Dmel\CG7322 (RH57257p), Drosophila melanogaster [Q9VWP2]

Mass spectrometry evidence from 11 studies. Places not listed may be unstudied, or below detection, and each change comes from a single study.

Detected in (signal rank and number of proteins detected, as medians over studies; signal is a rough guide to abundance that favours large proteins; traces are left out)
prepupa | rank 380 of 6900 (1 study)
larva | rank 690 of 5100 (2 studies, 210 to 1200)
head | rank 800 of 5100 (2 studies, 770 to 820)
whole body | rank 830 of 4300 (2 studies, 740 to 920)
testis | rank 1200 of 5700 (1 study)
female reproductive tract | rank 720 of 1700 (1 study)
flight muscle | rank 1100 of 2200 (1 study)
male accessory gland | rank 880 of 1500 (1 study)

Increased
P. entomophila infection (16 h) vs uninfected — dissected guts of adult female Drosophila melanogaster — 1.5-fold (n=5)

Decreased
Lsp2 RNAi vs lacZ RNAi control — adult female Drosophila melanogaster at day 4 — 1.5-fold (n=6)
POLγ exonuclease-deficient mtDNA mutator vs tamas wild-type control — fat body of third instar Drosophila melanogaster larvae — 3.4-fold (n=4)
POLγ exonuclease-deficient mtDNA mutator vs tamas wild-type control — whole third instar Drosophila melanogaster larvae — 2.7-fold (n=4)

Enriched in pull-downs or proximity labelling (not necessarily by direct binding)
anti-BRP immunoprecipitation vs IgG control — immunoprecipitates from synaptosome preparations of adult Drosophila melanogaster heads — 8.1-fold (n=4)

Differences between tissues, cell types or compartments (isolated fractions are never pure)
jump muscle vs flight muscle — Drosophila melanogaster — 1.9-fold higher (n=2)